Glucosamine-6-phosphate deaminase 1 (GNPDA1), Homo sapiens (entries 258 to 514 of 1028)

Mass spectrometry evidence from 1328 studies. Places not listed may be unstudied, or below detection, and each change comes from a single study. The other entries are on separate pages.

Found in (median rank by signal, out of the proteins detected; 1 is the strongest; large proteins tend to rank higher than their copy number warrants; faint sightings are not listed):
  breast: #1200 of 5900 (3 studies, 1100 to 2300)
  hematopoietic stem cells: #940 of 3500 (1 study)
  thoracic aorta: #1300 of 6800 (1 study)
  skeletal muscle organoids: #480 of 920 (1 study)
  DKFZ-BT40 cells: #1200 of 5600 (1 study)
  left ventricle: #1100 of 4700 (4 studies, 970 to 1300)
  nasal secretions: #600 of 1400 (1 study)
  double-positive cells: #1200 of 5800 (1 study)
  glioma stem cells: #1400 of 7000 (3 studies, 1200 to 1800)
  adipocytes: #990 of 3700 (2 studies, 680 to 1300)
  KCNR cells: #1500 of 8700 (1 study)
  LN-229 cells: #870 of 2900 (1 study)
  HMy2.C1R cells: #1400 of 7700 (1 study)
  white matter: #900 of 3100 (4 studies, 620 to 1100)
  cultured breast cell line: #1400 of 6900 (1 study)
  peripheral blood mononuclear cells: #1300 of 5900 (5 studies, 980 to 2600)
  neutrophils: #900 of 3100 (4 studies, 670 to 1200)
  HFFF2 cells (Homo sapiens with Human betaherpesvirus 5): #1300 of 6800 (1 study)
  3D intestinal model (Homo sapiens with Entamoeba histolytica): #580 of 1200 (1 study)
  A549 cells: #1300 of 6300 (27 studies, middle half 1100 to 1600)
  NCI-H660 cells: #1600 of 9500 (1 study)
  Huh7 cells (Homo sapiens with MERS coronavirus): #1400 of 6900 (1 study)
  ovarian clear cell carcinoma cells: #1300 of 6100 (1 study)
  cardiac fibroblasts: #930 of 3200 (2 studies, 720 to 1100)
  SW1990 cells: #1400 of 7000 (1 study)
  induced neurons: #1300 of 5900 (5 studies, 250 to 1800)
  AGS cells: #1200 of 5300 (3 studies, 1200 to 1800)
  HMEC-1 cells: #960 of 3300 (1 study)
  coronary artery smooth muscle cells: #1100 of 4000 (1 study)
  NCI-H838 cells: #940 of 3100 (1 study)
  medulloblastoma: #1500 of 7700 (2 studies, 1300 to 1700)
  CD34+ bone marrow cells: #1100 of 4100 (1 study)
  HL-60 cells: #1200 of 5300 (5 studies, 440 to 3000)
  MDA-MB-436 cells: #680 of 1600 (1 study)
  skin-derived mast cells: #1100 of 4100 (1 study)
  endometrial stromal cells: #600 of 1300 (1 study)
  THP-1 macrophages (Homo sapiens with Vaccinia virus): #1400 of 7200 (1 study)
  induced hepatocytes: #1300 of 5900 (1 study)
  amygdala: #700 of 1700 (1 study)
  frontal lobe: #920 of 3000 (1 study)
  BEAS-2B cells: #1200 of 5100 (2 studies)
  bone marrow plasma cells: #1300 of 5900 (1 study)
  liver endothelial cells: #1600 of 8400 (1 study)
  HepG2 cells: #1300 of 5800 (21 studies, middle half 1000 to 1700)
  T-ALL cells: #1500 of 7500 (1 study)
  melanoma: #1500 of 7300 (3 studies, 570 to 1500)
  hESC-derived organoids: #1500 of 7200 (1 study)
  uterine fluid: #850 of 2400 (1 study)
  A549 cells (Homo sapiens with Simian adenovirus Y25 with Severe acute respiratory syndrome coronavirus 2): #1400 of 6400 (1 study)
  WPMY-1 cells: #950 of 3100 (1 study)
  conventional CD4+ T cells: #940 of 3000 (1 study)
  SCC13 cells: #1100 of 4400 (1 study)
  brain: #1200 of 4500 (4 studies, 780 to 1300)
  A549-ACE2 cells (Homo sapiens with Severe acute respiratory syndrome coronavirus 2): #1300 of 5700 (3 studies, 790 to 1700)
  drain fluid: #670 of 1500 (1 study)
  cerebral cortex: #1300 of 5500 (5 studies, 1100 to 2000)
  sputum: #740 of 1800 (2 studies, 650 to 820)
  intermediate monocytes: #1100 of 4100 (1 study)
  OPM-2 cells: #1600 of 8100 (1 study)
  SNU-387 cells: #1400 of 6300 (2 studies, 1100 to 1700)
  MCF7-TR cells: #990 of 3100 (1 study)
  SK-N-SH cells (Homo sapiens with West Nile virus): #1000 of 3200 (1 study)
  fibroblasts (Homo sapiens with human cytomegalovirus): #1400 of 6600 (1 study)
  T47D cells: #1200 of 4300 (8 studies, middle half 1100 to 1300)
  DU145 cells: #1400 of 6200 (2 studies, 1000 to 1800)
  upper respiratory tract swabs (Homo sapiens with Severe acute respiratory syndrome coronavirus 2): #620 of 1200 (1 study)
  brain microvascular endothelial cells: #1200 of 4900 (5 studies, 980 to 1700)
  Capan-2 cells: #1100 of 3700 (2 studies, 880 to 1300)
  PSN1 cells: #1700 of 8900 (1 study)
  T-REx-293 cells: #1500 of 7100 (2 studies, 1300 to 1700)
  coronary artery endothelial cells: #1100 of 3900 (4 studies, 540 to 1800)
  Hs 766T cells: #930 of 2700 (1 study)
  cancer cell lines: #1500 of 6900 (2 studies)
  fibroblastic foci: #930 of 2700 (1 study)
  MCF10A cells: #1400 of 5600 (9 studies, middle half 1100 to 1500)
  H1975 cells: #990 of 3000 (1 study)
  neural retina: #510 of 810 (1 study)
  BT-474 cells: #1400 of 5800 (4 studies, 1100 to 2300)
  OMM2.5 cells: #1000 of 3400 (1 study)
  colon cancer cells: #1400 of 6100 (1 study)
  iPSC-derived podocytes: #1100 of 3400 (1 study)
  retina: #1200 of 4100 (2 studies, 780 to 1500)
  HaCaT cells (Homo sapiens with Human alphaherpesvirus 1): #1400 of 5800 (1 study)
  Caki-1 cells: #960 of 2800 (2 studies, 870 to 1000)
  bile: #820 of 2000 (2 studies, 810 to 830)
  induced regulatory T cells: #1100 of 3500 (1 study)
  glioblastoma stem cells: #1100 of 3400 (1 study)
  pancreatic tumor: #1300 of 5100 (4 studies, 1300 to 1500)
  OE33 cells: #1200 of 4600 (2 studies, 930 to 1500)
  low-grade serous ovarian cancer cells: #1100 of 3400 (1 study)
  HCT116 cells: #1300 of 5400 (30 studies, middle half 950 to 1700)
  skin: #1000 of 3200 (10 studies, middle half 750 to 1100)
  middle temporal gyrus: #1000 of 3200 (1 study)
  H1792 cells: #980 of 2900 (1 study)
  placenta: #820 of 2000 (2 studies, 780 to 860)
  WM-266-4 cells: #910 of 2500 (1 study)
  pelvis: #1400 of 5400 (1 study)
  tubulointerstitium: #660 of 1300 (1 study)
  glioblastoma cells: #1100 of 3600 (7 studies, 200 to 1800)
  MRC-5 cells: #1300 of 4700 (2 studies, 900 to 1600)
  dermal fibroblasts: #1400 of 5700 (9 studies, middle half 800 to 2400)
  lung: #1300 of 4700 (7 studies, 62 to 1600)
  Ishikawa cells: #1400 of 5400 (2 studies, 1100 to 1600)
  myospheres: #920 of 2500 (1 study)
  enteroids: #1500 of 6300 (1 study)
  HFFF-TERT fibroblasts (Homo sapiens with human cytomegalovirus): #1400 of 5800 (1 study)
  cortical plate: #940 of 2600 (1 study)
  HFFF2 cells: #1500 of 6700 (1 study)
  CD3+ T cells: #1000 of 3100 (1 study)
  SK-N-SH cells (Homo sapiens with Japanese encephalitis virus): #1100 of 3200 (1 study)
  lung microvascular endothelial cells: #1300 of 4600 (1 study)
  sensorimotor cortex: #1100 of 3200 (1 study)
  right atrium: #1400 of 5200 (2 studies, 1200 to 1500)
  BxPC-3 cells: #1100 of 3300 (3 studies, 1100 to 1200)
  OVCAR-8 cells: #1500 of 6000 (3 studies, 1000 to 2600)
  OE19 cells: #1100 of 3200 (1 study)
  Flp-In T-REx 293 cells: #1700 of 8300 (1 study)
  glomerulus: #1000 of 2900 (2 studies, 860 to 1200)
  medulloblastoma tumor: #1700 of 8300 (1 study)
  Ramos cells: #1400 of 5500 (4 studies, 750 to 1500)
  RPE1 cells: #1300 of 4600 (3 studies, 1200 to 1300)
  MO3.13 cells: #1100 of 3200 (1 study)
  293T cells: #1400 of 5400 (2 studies, 810 to 2000)
  SCaBER cells: #1400 of 5400 (1 study)
  LM3 cells: #1400 of 5300 (1 study)
  BE(2)-C cells: #1400 of 5400 (2 studies, 1100 to 1700)
  pancreatic cancer cells: #1500 of 6300 (3 studies, 340 to 2600)
  SK-BR-3 cells: #1400 of 5600 (3 studies, 1300 to 2600)
  U2OS cells: #1300 of 5000 (19 studies, middle half 940 to 1800)
  SK-N-SH cells: #1100 of 3300 (1 study)
  MOLM-13 cells: #1500 of 5800 (3 studies, 1400 to 3300)
  Burkitt lymphoma tumor: #1300 of 4900 (1 study)
  H292 cells: #790 of 1700 (1 study)
  3D bone model: #1100 of 3300 (1 study)
  NCI-H1568 cells: #1600 of 7200 (1 study)
  left ventricle myocardium: #1000 of 2700 (2 studies, 960 to 1100)
  HEK293 cells: #1500 of 6000 (41 studies, middle half 1100 to 2000)
  iPSC-derived astrocytes (Homo sapiens with JC polyomavirus): #1700 of 7600 (1 study)
  HPDE cells: #970 of 2500 (1 study)
  IMR-32 cells: #1100 of 3200 (1 study)
  embryonic stem cells: #1600 of 7200 (5 studies, 530 to 2100)
  H4 neuroglioma cells: #1100 of 3500 (1 study)
  SaOS-2 cells: #1400 of 5400 (2 studies, 840 to 2000)
  RC-K8 cells: #1700 of 7800 (1 study)
  NLF cells: #1200 of 3600 (1 study)
  ARPE-19 cells: #1600 of 6600 (2 studies, 1500 to 1700)
  A-498 cells: #1400 of 5300 (2 studies, 860 to 2000)
  pancreatic stroma: #1400 of 5300 (1 study)
  neurons: #1500 of 5800 (1 study)
  451Lu cells: #1200 of 4000 (1 study)
  AMO-1 cells: #1400 of 5300 (1 study)
  OECM-1 cells: #1600 of 6700 (1 study)
  endothelial colony forming cells: #1800 of 8300 (1 study)
  thyroid: #900 of 2000 (2 studies, 720 to 1100)
  HEK293T cells: #1500 of 5500 (41 studies, middle half 1200 to 2100)
  Tig120 fibroblasts: #1200 of 3500 (1 study)
  prostate: #1000 of 2500 (3 studies, 420 to 1700)
  143B cells: #1300 of 4500 (1 study)
  Calu-3 cells: #1700 of 7400 (2 studies, 1100 to 2300)
  tumor-associated macrophages: #1400 of 4700 (2 studies, 570 to 2100)
  HPAF-II cells: #1000 of 2700 (3 studies, 970 to 1100)
  low-grade serous ovarian carcinoma cell lines: #1500 of 5500 (1 study)
  aortic valve: #1200 of 3800 (1 study)
  OCI-AML5 cells: #1500 of 5900 (1 study)
  HEK293A cells: #1300 of 4400 (1 study)
  LNCaP-abl cells: #870 of 1900 (1 study)
  A549-hACE2 cells: #1600 of 6700 (1 study)
  CD8+ T cells: #1000 of 2600 (3 studies, 980 to 1900)
  colon: #1300 of 4300 (8 studies, middle half 1100 to 1600)
  iPSC-derived cardiomyocytes: #1600 of 6000 (7 studies, 400 to 2800)
  A549 cells (Homo sapiens with Severe acute respiratory syndrome coronavirus 2): #1200 of 3600 (3 studies, 1100 to 1300)
  RD cells: #1800 of 7700 (2 studies, 1100 to 2400)
  HaCaT cells: #1400 of 4900 (6 studies, 950 to 2300)
  carotid atherosclerotic plaque: #1300 of 4400 (1 study)
  BT40 cells: #1400 of 4600 (1 study)
  monocytes: #1100 of 2900 (4 studies, 870 to 2100)
  kidney organoids: #1300 of 3800 (2 studies, 1200 to 1300)
  MDA-MB-231 cells: #1400 of 4700 (34 studies, middle half 1100 to 1700)
  heart left ventricle: #1300 of 4300 (4 studies, 1000 to 2100)
  A549-hACE2 cells (Homo sapiens with Severe acute respiratory syndrome coronavirus 2): #1700 of 6700 (1 study)
  DLD-1 cells: #1400 of 4600 (7 studies, 120 to 2600)
  colorectal tumor: #1300 of 4000 (5 studies, 990 to 1800)
  skeletal muscle: #1000 of 2600 (12 studies, middle half 920 to 1200)
  LUHMES cells: #1400 of 4700 (2 studies, 1100 to 1700)
  Kasumi-1 cells: #1400 of 4500 (3 studies, 370 to 1500)
  mesangial cells: #1700 of 6800 (1 study)
  skeletal muscle fibers: #1000 of 2400 (3 studies, 780 to 1500)
  LNCaP cells: #1600 of 6100 (6 studies, 680 to 1900)
  pericytes (Homo sapiens with Human immunodeficiency virus 1 with Severe acute respiratory syndrome coronavirus 2): #1700 of 6500 (1 study)
  vertebra: #1600 of 5700 (1 study)
  rectal cancer: #1300 of 4000 (1 study)
  DAOY cells: #1600 of 5900 (2 studies, 840 to 2300)
  valve interstitial cells: #1800 of 7600 (1 study)
  SiHa cells: #790 of 1400 (1 study)
  monocytes (Homo sapiens with Zika virus): #1100 of 2800 (1 study)
  saliva: #670 of 1000 (1 study)
  MEG-01 cells: #1800 of 7300 (2 studies, 1500 to 2100)
  bone marrow mesenchymal stem cells: #1300 of 4000 (3 studies, 52 to 1500)
  AC16 cells: #1700 of 6500 (2 studies, 1500 to 1800)
  BJ-5ta cells: #1700 of 6400 (1 study)
  NCI-H1650 cells: #1200 of 3300 (1 study)
  T24 cells: #1400 of 4400 (4 studies, 1200 to 1800)
  monocyte-derived mature dendritic cells (Homo sapiens with Human alphaherpesvirus 1): #1300 of 3900 (1 study)
  reticulocytes: #720 of 1200 (1 study)
  visceral adipose tissue: #1000 of 2300 (3 studies, 580 to 1400)
  MCF-7 cells: #1500 of 5000 (27 studies, middle half 1200 to 1900)
  monocyte-derived mature dendritic cells (Homo sapiens with Human alphaherpesvirus 2): #1300 of 3900 (1 study)
  A549 cells (Homo sapiens with Influenza B virus): #1500 of 5300 (1 study)
  intestinal organoid monolayers (Homo sapiens with microbial community): #1700 of 6300 (1 study)
  Ewing sarcoma xenograft tumors (Homo sapiens with Mus musculus): #1600 of 5600 (1 study)
  H460 cells: #1500 of 4800 (2 studies, 1300 to 1700)
  honeycomb cyst airway: #1300 of 3500 (1 study)
  high-grade glioma: #1400 of 4600 (1 study)
  Huh7 xenograft tumor (Homo sapiens with Mus musculus): #1400 of 4400 (1 study)
  meningioma: #990 of 2100 (1 study)
  CCRF-CEM cells: #1300 of 3600 (1 study)
  A431/CCKBR cells: #1300 of 3500 (1 study)
  hippocampal graft (Homo sapiens with Mus musculus): #1900 of 7600 (1 study)
  Hs68 cells: #730 of 1200 (1 study)
  type 2 skeletal muscle fibers: #940 of 1900 (1 study)
  tonsil: #1300 of 3600 (2 studies, 740 to 1800)
  iPSC-derived neural cells: #2000 of 8300 (1 study)
  mature monocyte-derived dendritic cells (Homo sapiens with human herpesvirus 1): #1300 of 3800 (1 study)
  monocyte-derived mature dendritic cells: #1300 of 3900 (1 study)
  pericytes (Homo sapiens with Severe acute respiratory syndrome coronavirus 2): #1700 of 6500 (1 study)
  mature monocyte-derived dendritic cells: #1300 of 3800 (1 study)
  K562 cells: #1700 of 6100 (21 studies, middle half 1200 to 2000)
  TT cells: #1900 of 8100 (1 study)
  adrenal gland: #1700 of 6300 (3 studies, 1100 to 1900)
  BT-20 cells: #1700 of 6000 (2 studies, 900 to 2500)
  hippocampus: #1400 of 4100 (4 studies, 1200 to 2700)
  right ventricle myocardium: #1100 of 2600 (1 study)
  pancreatic islets: #1500 of 4700 (3 studies, 1400 to 2700)
  bone marrow mesenchymal progenitor cells: #1300 of 3500 (1 study)
  iPSC-derived neurons: #1800 of 6600 (5 studies, 1100 to 2100)
  olfactory mucosa: #1300 of 3300 (1 study)
  RPTEC/TERT1 cells: #1300 of 3300 (2 studies, 940 to 1600)
  iPSC-derived astrocytes: #1800 of 6800 (4 studies, 1300 to 2700)
  OMM2.3 cells: #1300 of 3300 (1 study)
  skull: #1400 of 4200 (2 studies, 1300 to 1600)
  regulatory T cells: #1200 of 3100 (1 study)
  RT-112 cells: #1100 of 2600 (2 studies, 970 to 1300)
  pancreatic ductal adenocarcinoma cells: #830 of 1400 (1 study)
  HFFF-TERT fibroblasts: #1800 of 6900 (2 studies, 1300 to 2300)
  SK-N-BE(2) cells (Homo sapiens with Human alphaherpesvirus 3): #1600 of 5600 (1 study)
  skull bone marrow: #1500 of 4300 (1 study)
  heart: #1300 of 3500 (4 studies, 660 to 1800)
  A549-ACE2 cells: #1700 of 5700 (3 studies, 820 to 1800)
  OKF6/TERT1 cells: #1400 of 4100 (1 study)
  LP-1 cells: #2000 of 8100 (1 study)
  293T cells (Homo sapiens with Severe acute respiratory syndrome coronavirus 2): #1900 of 7600 (1 study)
  HFFF-TERT fibroblasts (Homo sapiens with Vaccinia virus): #1800 of 6900 (2 studies, 1300 to 2400)
  kidney tubules: #1600 of 5000 (1 study)
  CFPAC-1 cells: #1100 of 2300 (1 study)
  midbrain organoids: #1500 of 4400 (2 studies, 1300 to 1600)
  cervical squamous cell carcinoma cells: #1800 of 6300 (1 study)
  neural stem cell spheroids: #1100 of 2600 (1 study)